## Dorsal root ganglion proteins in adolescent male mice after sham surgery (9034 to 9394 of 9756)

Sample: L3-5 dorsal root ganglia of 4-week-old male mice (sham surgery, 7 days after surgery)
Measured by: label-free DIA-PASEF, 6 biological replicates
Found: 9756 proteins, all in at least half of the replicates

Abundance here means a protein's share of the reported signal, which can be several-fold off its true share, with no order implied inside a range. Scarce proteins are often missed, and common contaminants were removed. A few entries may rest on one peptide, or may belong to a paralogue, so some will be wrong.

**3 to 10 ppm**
symbol	protein
A3galt2	Alpha-1,3-galactosyltransferase 2
Abtb1	Ankyrin repeat and BTB/POZ domain-containing protein 1
Acan	Aggrecan core protein
Acot5	Acyl-coenzyme A thioesterase 5
Adat2	tRNA-specific adenosine deaminase 2
Adcy8	Adenylate cyclase type 8
Adrbk2	
Aifm3	Apoptosis-inducing factor 3
Amotl2	Angiomotin-like protein 2
Angpt1	Angiopoietin-1
Anxa8	Annexin A8
Ap5s1	AP-5 complex subunit sigma-1
Aplf	Aprataxin and PNK-like factor
Atf2	Cyclic AMP-dependent transcription factor ATF-2
B4galt3	Beta-1,4-galactosyltransferase 3
B4galt5	Beta-1,4-galactosyltransferase 5
Bbs5	BBSome complex member BBS5
Bcor	BCL-6 corepressor
Bdp1	Transcription factor TFIIIB component B'' homolog
Bicdl1	BICD family-like cargo adapter 1
Bmal1	Basic helix-loop-helix ARNT-like protein 1
Bmper	BMP-binding endothelial regulator protein
Bmt2	
Bsn	Protein bassoon
Bves	
Cables2	CDK5 and ABL1 enzyme substrate 2
Cacna1h	Voltage-dependent T-type calcium channel subunit alpha-1H
Cacnb2/Cacnb3/Cacnb4	Voltage-dependent L-type calcium channel subunit beta-2
Calml4	Calmodulin-like protein 4
Cartpt	Cocaine- and amphetamine-regulated transcript protein
Ccdc117	Coiled-coil domain-containing protein 117
Ccdc184	Coiled-coil domain-containing protein 184
Ccdc85c	Coiled-coil domain-containing protein 85C
Ccnc	Cyclin-C
Ccnl2	Cyclin-L2
Cd300lg	CMRF35-like molecule 9
Cdkl2	Cyclin-dependent kinase-like 2
Cep78	Centrosomal protein of 78 kDa
Ces2e	Pyrethroid hydrolase Ces2e
Chi3l1	Chitinase-3-like protein 1
Chrac1	Chromatin accessibility complex protein 1
Chst8	Carbohydrate sulfotransferase 8
Cilp	Cartilage intermediate layer protein 1
Cir1	Corepressor interacting with RBPJ 1
Cnksr3	Connector enhancer of kinase suppressor of ras 3
Cntnap4	Contactin-associated protein-like 4
Coa5	Cytochrome c oxidase assembly factor 5
Coq10b	Coenzyme Q-binding protein COQ10 homolog B, mitochondrial
Cox11	Cytochrome c oxidase assembly protein COX11, mitochondrial
Crebrf	CREB3 regulatory factor
Creg2	Protein CREG2
Csf1	Macrophage colony-stimulating factor 1
Cspp1	Centrosome and spindle pole associated protein 1
Ctsk	Cathepsin K
Cxcl12	Stromal cell-derived factor 1
Cyp2e1	Cytochrome P450 2E1
D2hgdh	D-2-hydroxyglutarate dehydrogenase, mitochondrial
Dalrd3	DALR anticodon-binding domain-containing protein 3
Dclk3	Serine/threonine-protein kinase DCLK3
Ddn	Dendrin
Ddr2	Discoidin domain-containing receptor 2
Dedd	Death effector domain-containing protein
Dgkb	Diacylglycerol kinase beta
Dnph1	5-hydroxymethyl-dUMP N-hydrolase
E2f3	Transcription factor E2F3
Eaf1	ELL-associated factor 1
Eif4ebp1	Eukaryotic translation initiation factor 4E-binding protein 1
Eif4ebp2	Eukaryotic translation initiation factor 4E-binding protein 2
Emsy	BRCA2-interacting transcriptional repressor EMSY
Eola1	Protein EOLA1
Eps8l1	Epidermal growth factor receptor kinase substrate 8-like protein 1
Eps8l3	Epidermal growth factor receptor kinase substrate 8-like protein 3
Eva1c	Protein eva-1 homolog C
Fam13b	Protein FAM13B
Fam221a	Protein FAM221A
Fam53c	Protein FAM53C
Fam89a	Protein FAM89A
Fat3	Protocadherin Fat 3
Fbf1	Fas-binding factor 1
Fblim1	Filamin-binding LIM protein 1
Fbln7	Fibulin-7
Fcgr3	Low affinity immunoglobulin gamma Fc region receptor III
Fgd1	FYVE, RhoGEF and PH domain-containing protein 1
Fhdc1	FH2 domain-containing protein 1
Fkbpl	FK506-binding protein-like
Fli1	Friend leukemia integration 1 transcription factor
Fmo4	Dimethylaniline monooxygenase [N-oxide-forming] 4
Foxp1	Forkhead box protein P1
Gbgt1	Globoside alpha-1,3-N-acetylgalactosaminyltransferase 1
Gemin2	Gem-associated protein 2
Glrb	Glycine receptor subunit beta
Gmeb2	Glucocorticoid modulatory element-binding protein 2
GOLGA7B	Golgin subfamily A member 7B
Gprin1	G protein-regulated inducer of neurite outgrowth 1
Grik2	Glutamate receptor ionotropic, kainate 2
Grik4	Glutamate receptor ionotropic, kainate 4
Grin3b	Glutamate receptor ionotropic, NMDA 3B
Gtpbp10	GTP-binding protein 10
Haus2	HAUS augmin-like complex subunit 2
Hdac9	Histone deacetylase 9
Herpud2	Homocysteine-responsive endoplasmic reticulum-resident ubiquitin-like domain member 2 protein
Hexim2	Protein HEXIM2
Hic1	Hypermethylated in cancer 1 protein
Homez	Homeobox and leucine zipper protein Homez
Hyal1	Hyaluronidase-1
Ift20	Intraflagellar transport protein 20 homolog
Ift52	Intraflagellar transport protein 52 homolog
Ift57	Intraflagellar transport protein 57 homolog
Igfbp3	Insulin-like growth factor-binding protein 3
Il18	Interleukin-18
Il33	Interleukin-33
Inip	SOSS complex subunit C
Itga11	Integrin alpha-11
Jag1	Protein jagged-1
Jph2	Junctophilin-2
Kcna4	Potassium voltage-gated channel subfamily A member 4
Kcnj11	ATP-sensitive inward rectifier potassium channel 11
Kctd1/Kctd21	BTB/POZ domain-containing protein KCTD1
Kdm2b	Lysine-specific demethylase 2B
Klf12	Krueppel-like factor 12
Klhdc3	Kelch domain-containing protein 3
Kmt5a	N-lysine methyltransferase KMT5A
Knop1	Lysine-rich nucleolar protein 1
Ky	Kyphoscoliosis peptidase
L3mbtl2	Lethal(3)malignant brain tumor-like protein 2
Large2	Xylosyl- and glucuronyltransferase LARGE2
Ldlrad3	Low-density lipoprotein receptor class A domain-containing protein 3
Lpl	Lipoprotein lipase
Lpxn	Leupaxin
Lrp5	Low-density lipoprotein receptor-related protein 5
Lrrc28	Leucine-rich repeat-containing protein 28
Ly75	Lymphocyte antigen 75
Ly96	Lymphocyte antigen 96
M1ap	Meiosis 1 arrest protein
Mageh1	Melanoma-associated antigen H1
Map3k1	Mitogen-activated protein kinase kinase kinase 1
Mecom/Prdm16	Histone-lysine N-methyltransferase MECOM
Med13l	Mediator of RNA polymerase II transcription subunit 13-like
Med31	Mediator of RNA polymerase II transcription subunit 31
Meioc	Meiosis-specific coiled-coil domain-containing protein MEIOC
Mfsd14a	Hippocampus abundant transcript 1 protein
Mindy4	Probable ubiquitin carboxyl-terminal hydrolase MINDY-4
Mlc1	Membrane protein MLC1
Mmadhc	Cobalamin trafficking protein CblD
Msl3	MSL complex subunit 3
Mt1	Metallothionein-1
Mt2	Metallothionein-2
Myl3	Myosin light chain 3
Natd1	Protein NATD1
Ncoa3	Nuclear receptor coactivator 3
Necab3	N-terminal EF-hand calcium-binding protein 3
Nek8	Serine/threonine-protein kinase Nek8
Neu3	Sialidase-3
Ngb	Neuroglobin
Nlk	Serine/threonine-protein kinase NLK
Nme4	Nucleoside diphosphate kinase, mitochondrial
Nom1	Nucleolar MIF4G domain-containing protein 1
Nphp1	Nephrocystin-1
Nphp4	Nephrocystin-4
Npr1/Npr2	Atrial natriuretic peptide receptor 1
Nr4a1	Nuclear receptor subfamily 4 group A member 1
Ntn4	Netrin-4
Nup42	Nucleoporin NUP42
Ogfod2	2-oxoglutarate and iron-dependent oxygenase domain-containing protein 2
Omg	Oligodendrocyte-myelin glycoprotein
Omp	Olfactory marker protein
Orc5	Origin recognition complex subunit 5
Otud5	OTU domain-containing protein 5
Paip2b	Polyadenylate-binding protein-interacting protein 2B
Panx1	Pannexin-1
Papolg	Poly(A) polymerase gamma
Pard6g	Partitioning defective 6 homolog gamma
Parp16	Protein mono-ADP-ribosyltransferase PARP16
Pcgf2	Polycomb group RING finger protein 2
Pcgf5	Polycomb group RING finger protein 5
Pcgf6	Polycomb group RING finger protein 6
Pcolce2	Procollagen C-endopeptidase enhancer 2
Pdcd7	Programmed cell death protein 7
Pde3a	cGMP-inhibited 3',5'-cyclic phosphodiesterase 3A
Pdss2	All trans-polyprenyl-diphosphate synthase PDSS2
Pdzd7	PDZ domain-containing protein 7
Pglyrp1	Peptidoglycan recognition protein 1
Phf21a	PHD finger protein 21A
Pik3cg	Phosphatidylinositol 4,5-bisphosphate 3-kinase catalytic subunit gamma isoform
Pik3r3	Phosphatidylinositol 3-kinase regulatory subunit gamma
Pola2	DNA polymerase alpha subunit B
Pomp	Proteasome maturation protein
Pou2f1	POU domain, class 2, transcription factor 1
Pou3f1/Pou3f2/Pou3f4	POU domain, class 3, transcription factor 1
Ppp1r14a	Protein phosphatase 1 regulatory subunit 14A
Prelid3a	PRELI domain containing protein 3A
Prss23	Serine protease 23
Prss35	Inactive serine protease 35
Ptgir	Prostacyclin receptor
Pxdc1	PX domain-containing protein 1
R3hcc1l	Coiled-coil domain-containing protein R3HCC1L
Rab20	Ras-related protein Rab-20
Rad51d	DNA repair protein RAD51 homolog 4
Rasgrp2	RAS guanyl-releasing protein 2
Rbm11	Splicing regulator RBM11
Rfng	Beta-1,3-N-acetylglucosaminyltransferase radical fringe
Rfx5	DNA-binding protein Rfx5
Rfxap	Regulatory factor X-associated protein
Rgs17	Regulator of G-protein signaling 17
rp9	Retinitis pigmentosa 9 protein homolog
Rpain	RPA-interacting protein
Rtn4rl1	Reticulon-4 receptor-like 1
Rxylt1	Ribitol-5-phosphate xylosyltransferase 1
Samd7	Sterile alpha motif domain-containing protein 7
Scmh1	Polycomb protein SCMH1
Scrt2	Transcriptional repressor scratch 2
Selp	P-selectin
Sema3g	Semaphorin-3G
Serinc2	Serine incorporator 2
Setdb2	Histone-lysine N-methyltransferase SETDB2
Sh2d3c	SH2 domain-containing protein 3C
Shank1	SH3 and multiple ankyrin repeat domains protein 1
Shc3	SHC-transforming protein 3
Sirt6	NAD-dependent protein deacylase sirtuin-6
Sirt7	NAD-dependent protein deacetylase sirtuin-7
Slc19a1	Reduced folate transporter
Slc45a3	Solute carrier family 45 member 3
Slc4a3	Anion exchange protein 3
Slc52a3	Solute carrier family 52, riboflavin transporter, member 3
Slit3	Slit homolog 3 protein
Snrnp35	U11/U12 small nuclear ribonucleoprotein 35 kDa protein
Snx21	Sorting nexin-21
Socs2	Suppressor of cytokine signaling 2
Spata5l1	
Spindoc	Spindlin interactor and repressor of chromatin-binding protein
Spp2	Secreted phosphoprotein 24
Spred2	Sprouty-related, EVH1 domain-containing protein 2
Ssh1	Protein phosphatase Slingshot homolog 1
St6galnac4	Alpha-N-acetyl-neuraminyl-2,3-beta-galactosyl-1,3-N-acetyl-galactosaminide alpha-2,6-sialyltransferase
Stradb	STE20-related kinase adapter protein beta
Stx11	Syntaxin-11
Sugct	Succinyl-CoA:glutarate CoA-transferase
Sulf1	Extracellular sulfatase Sulf-1
Tamalin	General receptor for phosphoinositides 1-associated scaffold protein
Tasp1	Threonine aspartase 1
Tec	Tyrosine-protein kinase Tec
Tex30	Testis-expressed protein 30
Tgfb3	Transforming growth factor beta-3 proprotein
Tlcd3a	TLC domain-containing protein 3A
Tmco4	Transmembrane and coiled-coil domain-containing protein 4
Tmem117	Transmembrane protein 117
Tmem132a	Transmembrane protein 132A
TMEM229B	Transmembrane protein 229B
Tmem35b	Transmembrane protein 35B
Tmem72	Transmembrane protein 72
Tprn	Taperin
Trim34a	E3 ubiquitin-protein ligase TRIM34A
Trim43a/Trim43b	Tripartite motif-containing protein 43A
Trpc4	Short transient receptor potential channel 4
Trpm2	Transient receptor potential cation channel subfamily M member 2
Tsen2	tRNA-splicing endonuclease subunit Sen2
Tshz3	Teashirt homolog 3
Ttc14	Tetratricopeptide repeat protein 14
Ttf1	Transcription termination factor 1
Tyro3	Tyrosine-protein kinase receptor TYRO3
Uimc1	BRCA1-A complex subunit RAP80
Unc13c	Protein unc-13 homolog C
Unkl	Putative E3 ubiquitin-protein ligase UNKL
Uqcc4	Ubiquinol-cytochrome c reductase complex assembly factor 4
Ush1g	pre-mRNA splicing regulator USH1G
Uvssa	UV-stimulated scaffold protein A
Vsig10l	V-set and immunoglobulin domain-containing protein 10-like
Ydjc	Carbohydrate deacetylase
Zc3hav1l	Zinc finger CCCH-type antiviral protein 1-like
Zdhhc12	Palmitoyltransferase ZDHHC12
Zfp28/Zfp30/Zfp82/…	Zinc finger protein 28
Zfp62	Zinc finger protein 62
Znf316	Zinc finger protein 316
Znf32	Zinc finger protein 32
Znf609	Zinc finger protein 609
Znf668	Zinc finger protein 668
Znhit6	Box C/D snoRNA protein 1
Zscan21	Zinc finger and SCAN domain-containing protein 21

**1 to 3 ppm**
gene	protein
Adck2	Uncharacterized aarF domain-containing protein kinase 2
Adrb2	Beta-2 adrenergic receptor
Afap1l1	Actin filament-associated protein 1-like 1
Ankrd2	Ankyrin repeat domain-containing protein 2
Atrip	ATR-interacting protein
Cdk5r2	Cyclin-dependent kinase 5 activator 2
Cdkl5	Cyclin-dependent kinase-like 5
Cilk1	Serine/threonine-protein kinase ICK
Cldn22	Claudin-22
Crlf2	Cytokine receptor-like factor 2
Ctns	Cystinosin
Dnajb9	DnaJ homolog subfamily B member 9
Ebf3/Ebf4	Transcription factor COE3
Ext1	Exostosin-1
Fam13a	Protein FAM13A
Foxd3	Forkhead box protein D3
Frmd5	FERM domain-containing protein 5
Frmpd1	FERM and PDZ domain-containing protein 1
Fxyd3	FXYD domain-containing ion transport regulator 3
Gfpt2	Glutamine--fructose-6-phosphate aminotransferase [isomerizing] 2
Gmeb1	Glucocorticoid modulatory element-binding protein 1
Haus1	HAUS augmin-like complex subunit 1
Hrh1	Histamine H1 receptor
Hsd11b1	11-beta-hydroxysteroid dehydrogenase 1
Hsd17b13	17-beta-hydroxysteroid dehydrogenase 13
Ints15	Integrator complex subunit 15
Isoc2b	Isochorismatase domain-containing protein 2B
Itpripl2	Inositol 1,4,5-trisphosphate receptor-interacting protein-like 2
Jade2	E3 ubiquitin-protein ligase Jade-2
Jak3	Tyrosine-protein kinase JAK3
Kcnh1/Kcnh5	Voltage-gated delayed rectifier potassium channel KCNH1
Kel	Kell blood group glycoprotein homolog
Kifc2	Kinesin-like protein KIFC2
Lcorl	Ligand-dependent nuclear receptor corepressor-like protein
Lrrcc1	Leucine-rich repeat and coiled-coil domain-containing protein 1
Ltc4s	Leukotriene C4 synthase
Lyrm9	LYR motif-containing protein 9
Lyve1	Lymphatic vessel endothelial hyaluronic acid receptor 1
Masp1	Mannan-binding lectin serine protease 1
Mbtps2	Membrane-bound transcription factor site-2 protease
Mdga1	MAM domain-containing glycosylphosphatidylinositol anchor protein 1
Mterf3	Transcription termination factor 3, mitochondrial
Myzap	Myocardial zonula adherens protein
Ncapd2	Condensin complex subunit 1
Nepro	Nucleolus and neural progenitor protein
Nkain4	Sodium/potassium-transporting ATPase subunit beta-1-interacting protein 4
Nxpe4	NXPE family member 4
Orm2	Alpha-1-acid glycoprotein 2
Pamr1	Inactive serine protease PAMR1
Pgap3	GPI-specific phospholipase A2-like PGAP3
Phf11	PHD finger protein 11
Pitpnm3	Membrane-associated phosphatidylinositol transfer protein 3
Pkib	cAMP-dependent protein kinase inhibitor beta
Ppp1r16a	Protein phosphatase 1 regulatory subunit 16A
Prim1	DNA primase small subunit
Rbl1	Retinoblastoma-like protein 1
Rgmb	Repulsive guidance molecule B
Rnf216	E3 ubiquitin-protein ligase RNF216
Sbk1	Serine/threonine-protein kinase SBK1
Sema3c	Semaphorin-3C
Sema6c	Semaphorin-6C
Serpina7	Thyroxine-binding globulin
Sft2d3	Vesicle transport protein SFT2C
Sftpa1	Pulmonary surfactant-associated protein A
She	SH2 domain-containing adapter protein E
Shf	SH2 domain-containing adapter protein F
Slc1a2	Excitatory amino acid transporter 2
Slc22a15	Solute carrier family 22 member 15
Sox8	Transcription factor SOX-8
Spn	Leukosialin
Srfbp1	Serum response factor-binding protein 1
Ss18	Protein SSXT
Taf8	Transcription initiation factor TFIID subunit 8
Tbc1d25	TBC1 domain family member 25
Tek	Angiopoietin-1 receptor
Tgfa	Protransforming growth factor alpha
Trim27	Zinc finger protein RFP
Ubn2	Ubinuclein-2
Unc13b	Protein unc-13 homolog B
Wdr76	WD repeat-containing protein 76
Wnk4	Serine/threonine-protein kinase WNK4
Zfp646	Zinc finger protein 646
Znf654	Zinc finger protein 654